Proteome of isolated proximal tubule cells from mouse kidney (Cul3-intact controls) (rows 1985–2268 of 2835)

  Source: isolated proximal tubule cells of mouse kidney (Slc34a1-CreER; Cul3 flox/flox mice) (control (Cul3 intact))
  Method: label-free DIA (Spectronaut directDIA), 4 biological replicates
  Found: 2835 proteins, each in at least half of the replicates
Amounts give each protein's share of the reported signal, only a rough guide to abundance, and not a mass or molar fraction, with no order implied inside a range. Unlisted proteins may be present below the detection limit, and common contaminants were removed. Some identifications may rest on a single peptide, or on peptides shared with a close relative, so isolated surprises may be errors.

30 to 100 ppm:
gene_name,description
Adss2,Adenylosuccinate synthetase isozyme 2
Alyref,THO complex subunit 4
Arl6,ADP-ribosylation factor-like protein 6
Arl8b,ADP-ribosylation factor-like protein 8B
Birc6,Dual E2 ubiquitin-conjugating enzyme/E3 ubiquitin-protein ligase BIRC6
Blvra,Biliverdin reductase A
Cfb,Complement factor B
Clmn,Calmin
Cmas,N-acylneuraminate cytidylyltransferase
Cnnm4,Metal transporter CNNM4
Commd6,COMM domain-containing protein 6
Erap1,Endoplasmic reticulum aminopeptidase 1
F11r,Junctional adhesion molecule A
Fkbp3,Peptidyl-prolyl cis-trans isomerase FKBP3
Flot2,Flotillin-2
Lclat1,Lysocardiolipin acyltransferase 1
Mfn1,Mitofusin-1
Nop10,H/ACA ribonucleoprotein complex subunit 3
Pacsin3,Protein kinase C and casein kinase II substrate protein 3
Pcmt1,Protein-L-isoaspartate(D-aspartate) O-methyltransferase
Pdia5,Protein disulfide-isomerase A5
Pik3c2a,Phosphatidylinositol 4-phosphate 3-kinase C2 domain-containing subunit alpha
Pitpnb,Phosphatidylinositol transfer protein beta isoform
Podxl,Podocalyxin
Ppa1,Inorganic pyrophosphatase
Rbpms2,RNA-binding protein with multiple splicing 2
Sel1l,Protein sel-1 homolog 1
Sf3b1,Splicing factor 3B subunit 1
Sftpb,Pulmonary surfactant-associated protein B
Slc16a1,Monocarboxylate transporter 1
Slc16a7,Monocarboxylate transporter 2
Smpdl3a,Cyclic GMP-AMP phosphodiesterase SMPDL3A
Snrnp40,U5 small nuclear ribonucleoprotein 40 kDa protein
Tango2,Transport and Golgi organization 2 homolog
Tor1aip1,Torsin-1A-interacting protein 1
Trio,Triple functional domain protein
Ube2i,SUMO-conjugating enzyme UBC9
Vtn,Vitronectin
Wdr91,WD repeat-containing protein 91
Yars2,"Tyrosine--tRNA ligase, mitochondrial"

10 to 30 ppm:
symbol,description
Aars2,"Alanine--tRNA ligase, mitochondrial"
Abhd10,"Palmitoyl-protein thioesterase ABHD10, mitochondrial"
Acat2,"Acetyl-CoA acetyltransferase, cytosolic"
Acp1,Low molecular weight phosphotyrosine protein phosphatase
Acss3,"Acyl-CoA synthetase short-chain family member 3, mitochondrial"
Adam17,Disintegrin and metalloproteinase domain-containing protein 17
Add1,Alpha-adducin
Aga,N(4)-(beta-N-acetylglucosaminyl)-L-asparaginase
Ahcyl2,Putative adenosylhomocysteinase 3
Aimp2,Aminoacyl tRNA synthase complex-interacting multifunctional protein 2
Aldoc,Fructose-bisphosphate aldolase C
Angel2,Protein angel homolog 2
Ankfy1,Rabankyrin-5
Apex1,DNA repair nuclease/redox regulator APEX1
Apip,Methylthioribulose-1-phosphate dehydratase
Apof,Apolipoprotein F
App,Amyloid-beta precursor protein
Atp1b3,Sodium/potassium-transporting ATPase subunit beta-3
Atpaf2,ATP synthase mitochondrial F1 complex assembly factor 2
C8b,Complement component C8 beta chain
Cacybp,Calcyclin-binding protein
Capn2,Calpain-2 catalytic subunit
Ccar2,Cell cycle and apoptosis regulator protein 2
Ccdc22,Coiled-coil domain-containing protein 22
Cdk5rap3,CDK5 regulatory subunit-associated protein 3
Chmp4b,Charged multivesicular body protein 4b
Chmp6,Charged multivesicular body protein 6
Chtop,Chromatin target of PRMT1 protein
Cmc4,Cx9C motif-containing protein 4
Cnpy3,Protein canopy homolog 3
Col6a1,Collagen alpha-1(VI) chain
Colgalt1,Procollagen galactosyltransferase 1
Cops5,COP9 signalosome complex subunit 5
Coq10a,Polyketide_cyc domain-containing protein
Coro1b,Coronin-1B
Cpt1b,"Carnitine O-palmitoyltransferase 1, muscle isoform"
Cr1l,Complement component receptor 1-like protein
Creld2,Protein disulfide isomerase Creld2
Crip2,Cysteine-rich protein 2
Cryab,Alpha-crystallin B chain
Csnk2a1,Casein kinase II subunit alpha
Cyp2d10,Cytochrome P450 2D10
Cyp2d22,Cytochrome P450 CYP2D22
Cyp4a10,Cytochrome P450 4A10
Dazap1,DAZ-associated protein 1
Dbnl,Drebrin-like protein
Dctn1,Dynactin subunit 1
Dctn2,Dynactin subunit 2
Ddb1,DNA damage-binding protein 1
Ddrgk1,DDRGK domain-containing protein 1
Dek,Protein DEK
Dhrs3,Short-chain dehydrogenase/reductase 3
Dnm1l,Dynamin-1-like protein
Dync1i2,Cytoplasmic dynein 1 intermediate chain 2
Eftud2,116 kDa U5 small nuclear ribonucleoprotein component
Eif3e,Eukaryotic translation initiation factor 3 subunit E
Eif3l,Eukaryotic translation initiation factor 3 subunit L
Eif4e,Eukaryotic translation initiation factor 4E
Emc2,ER membrane protein complex subunit 2
Emc4,ER membrane protein complex subunit 4
Eny2,Transcription and mRNA export factor ENY2
Epn1,Epsin-1
Eps15,Epidermal growth factor receptor substrate 15
Ero1a,ERO1-like protein alpha
Etf1,Eukaryotic peptide chain release factor subunit 1
Etfrf1,Electron transfer flavoprotein regulatory factor 1
Fbn1,Fibrillin-1
Fgg,Fibrinogen gamma chain
Fip1l1,Pre-mRNA 3'-end-processing factor FIP1
Fn3k,Fructosamine-3-kinase
Gak,Cyclin-G-associated kinase
Galk1,Galactokinase
Galns,N-acetylgalactosamine-6-sulfatase
Gatd1,Glutamine amidotransferase-like class 1 domain-containing protein 1
Gc,Vitamin D-binding protein
Gm4450,3Beta_HSD domain-containing protein
Gmpr,GMP reductase 1
Gmps,GMP synthase [glutamine-hydrolyzing]
Gpr107,Protein GPR107
Gprc5c,G-protein coupled receptor family C group 5 member C
Gusb,Beta-glucuronidase
Heatr5b,HEAT repeat-containing protein 5B
Hmox2,Heme oxygenase 2
Hnrnpa0,Heterogeneous nuclear ribonucleoprotein A0
Hnrnpul1,Heterogeneous nuclear ribonucleoprotein U-like protein 1
Hprt1,Hypoxanthine-guanine phosphoribosyltransferase
Hpx,Hemopexin
Hsd17b7,3-keto-steroid reductase/17-beta-hydroxysteroid dehydrogenase 7
Hspa12a,Heat shock 70 kDa protein 12A
Hsph1,Heat shock protein 105 kDa
Igf1,Insulin-like growth factor 1
Igf2r,Cation-independent mannose-6-phosphate receptor
Igkv6-23,Ig-like domain-containing protein
Inpp4b,"Type II inositol 3,4-bisphosphate 4-phosphatase"
Itpa,Inosine triphosphate pyrophosphatase
Ktn1,Kinectin
Lama3,Laminin subunit alpha-3
Lmbrd2,G-protein coupled receptor-associated protein LMBRD2
Lmtk2,Serine/threonine-protein kinase LMTK2
Lpgat1,Acyl-CoA:lysophosphatidylglycerol acyltransferase 1
Lrba,Lipopolysaccharide-responsive and beige-like anchor protein
Lrrc8a,Volume-regulated anion channel subunit LRRC8A
Lsm2,U6 snRNA-associated Sm-like protein LSm2
Macrod1,ADP-ribose glycohydrolase MACROD1
Magoh,Protein mago nashi homolog
Mapre2,Microtubule-associated protein RP/EB family member 2
Mcfd2,Multiple coagulation factor deficiency protein 2 homolog
Metap2,Methionine aminopeptidase 2
Mmab,Corrinoid adenosyltransferase MMAB
Mogs,Mannosyl-oligosaccharide glucosidase
Mpv17,Mitochondrial inner membrane protein Mpv17
Mrpl16,Large ribosomal subunit protein uL16m
Mrpl42,Large ribosomal subunit protein mL42
Mrps11,Small ribosomal subunit protein uS11m
Mrps18b,Small ribosomal subunit protein mS40
Mtch1,Mitochondrial carrier homolog 1
Mtif2,"Translation initiation factor IF-2, mitochondrial"
Myo18a,Unconventional myosin-XVIIIa
Napg,Gamma-soluble NSF attachment protein
Nars2,Asparaginyl-tRNA synthetase
Nccrp1,F-box only protein 50
Nde1/Ndel1,Nuclear distribution protein nudE homolog 1
Nectin1,Nectin-1
Nedd4l,E3 ubiquitin-protein ligase NEDD4-like
Nedd8,Ubiquitin-like protein NEDD8
Nop58,Nucleolar protein 58
Npepl1,Probable aminopeptidase NPEPL1
Nsfl1c,NSFL1 cofactor p47
Nudt21,Cleavage and polyadenylation specificity factor subunit 5
Nup62,Nuclear pore glycoprotein p62
Ociad1,OCIA domain-containing protein 1
Odr4,Protein odr-4 homolog
Pals1,Protein PALS1
Pdk1,"[Pyruvate dehydrogenase (acetyl-transferring)] kinase isozyme 1, mitochondrial"
Pdzrn4,PDZ domain-containing RING finger 4
Pet100,"Protein PET100 homolog, mitochondrial"
Pex11b,Peroxisomal membrane protein 11B
Pfdn2,Prefoldin subunit 2
Phpt1,14 kDa phosphohistidine phosphatase
Plekhg3,Pleckstrin homology domain-containing family G member 3
Pnkd,Probable thioesterase PNKD
Ppil1,Peptidyl-prolyl cis-trans isomerase-like 1
Ppme1,Protein phosphatase methylesterase 1
Ppp1r1a,Protein phosphatase 1 regulatory subunit 1A
Prcp,Lysosomal Pro-X carboxypeptidase
Prkacb,cAMP-dependent protein kinase catalytic subunit beta
Prkar2a,cAMP-dependent protein kinase type II-alpha regulatory subunit
Prps2,Ribose-phosphate pyrophosphokinase 2
Psmb7,Proteasome subunit beta type-7
Ptpn11,Tyrosine-protein phosphatase non-receptor type 11
Puf60,Poly(U)-binding-splicing factor PUF60
Pxn,Paxillin
Pyurf,"Protein preY, mitochondrial"
Qars1,Glutamine--tRNA ligase
Rab22a,Ras-related protein Rab-22A
Rab3ip,Rab-3A-interacting protein
Rai14,Ankycorbin
Raly,RNA-binding protein Raly
Rapgef3,Rap guanine nucleotide exchange factor 3
Rbbp9,Serine hydrolase RBBP9
Rbm25,RNA-binding protein 25
Rbm3,RNA-binding protein 3
Rbx1,E3 ubiquitin-protein ligase RBX1
Rcc1,Regulator of chromosome condensation
Rcn2,Reticulocalbin-2
Reep5,Receptor expression-enhancing protein 5
Rpia,Ribose-5-phosphate isomerase
Rps15,Small ribosomal subunit protein uS19
Rras,Ras-related protein R-Ras
Rufy3,Protein RUFY3
Safb,Scaffold attachment factor B1
Sars1,"Serine--tRNA ligase, cytoplasmic"
Sdhaf4,"Succinate dehydrogenase assembly factor 4, mitochondrial"
Sec23a,Protein transport protein Sec23A
Sec31a,Protein transport protein Sec31A
Seh1l,Nucleoporin SEH1
Septin11,Septin-11
Septin7,Septin-7
Serbp1,SERPINE1 mRNA-binding protein 1
Sf3b3,Splicing factor 3B subunit 3
Sf3b6,Splicing factor 3B subunit 6
Sgk2,Serine/threonine-protein kinase Sgk2
Sh3bgrl3,SH3 domain-binding glutamic acid-rich-like protein 3
Sirpa,Tyrosine-protein phosphatase non-receptor type substrate 1
Sirt4,"NAD-dependent protein lipoamidase sirtuin-4, mitochondrial"
Sirt5,"NAD-dependent protein deacylase sirtuin-5, mitochondrial"
Slc13a3,Na(+)/dicarboxylate cotransporter 3
Slc16a2,Monocarboxylate transporter 8
Slc22a13,Solute carrier family 22 member 13
Slc22a22,Solute carrier family 22 member 22
Slc23a1,Solute carrier family 23 member 1
Slc25a16,Solute carrier family 25 member 16
Slc45a2,Membrane-associated transporter protein
Slc6a20b,Sodium- and chloride-dependent transporter XTRP3B
Slc9a3,Sodium/hydrogen exchanger 3
Sltm,SAFB-like transcription modulator
Smu1,WD40 repeat-containing protein SMU1
Snrpc,U1 small nuclear ribonucleoprotein C
Snrpg,Small nuclear ribonucleoprotein G
Snw1,SNW domain-containing protein 1
Snx17,Sorting nexin-17
Sppl2a,Signal peptide peptidase-like 2A
Sptbn2,Spectrin beta chain
Sptlc1,Serine palmitoyltransferase 1
Srp72,Signal recognition particle subunit SRP72
Srsf11,RRM domain-containing protein
Srsf9,Serine/arginine-rich splicing factor 9
Ssb,Lupus La protein homolog
St8sia1,"Alpha-N-acetylneuraminide alpha-2,8-sialyltransferase"
Strap,Serine-threonine kinase receptor-associated protein
Sumf1,Formylglycine-generating enzyme
Sypl1,Synaptophysin-like protein 1
Tacstd2,Tumor-associated calcium signal transducer 2
Tbc1d1,TBC1 domain family member 1
Tff1,Trefoil factor 1
Thrap3,Thyroid hormone receptor-associated protein 3
Timm29,Mitochondrial import inner membrane translocase subunit Tim29
Tjp2,Tight junction protein 2
Tm9sf2,Transmembrane 9 superfamily member 2
Tmem120a,Transmembrane protein 120A
Tmem126b,"Complex I assembly factor TMEM126B, mitochondrial"
Tmx3,Protein disulfide-isomerase TMX3
Tnc,Tenascin
Top2b,DNA topoisomerase 2-beta
Tpr,Nucleoprotein TPR
Trappc2,Trafficking protein particle complex subunit 2
Ttc38,Tetratricopeptide repeat protein 38
Tysnd1,Peroxisomal leader peptide-processing protease
U2af1,Splicing factor U2AF 35 kDa subunit
Ube2m,NEDD8-conjugating enzyme Ubc12
Ube2v1,Ubiquitin-conjugating enzyme E2 variant 1
Ugp2,UTP--glucose-1-phosphate uridylyltransferase
Ugt2a3,UDP-glucuronosyltransferase 2A3
Uso1,General vesicular transport factor p115
Usp10,Ubiquitin carboxyl-terminal hydrolase 10
Vamp3,Vesicle-associated membrane protein 3
Vamp7,Vesicle-associated membrane protein 7
Vars2,"Valine--tRNA ligase, mitochondrial"
Vps25,Vacuolar protein-sorting-associated protein 25
Vwa5a,von Willebrand factor A domain-containing protein 5A
Washc2,WASH complex subunit 2
Wdr83os,PAT complex subunit Asterix
Xpnpep3,Xaa-Pro aminopeptidase 3
Znf583,Zinc finger protein 583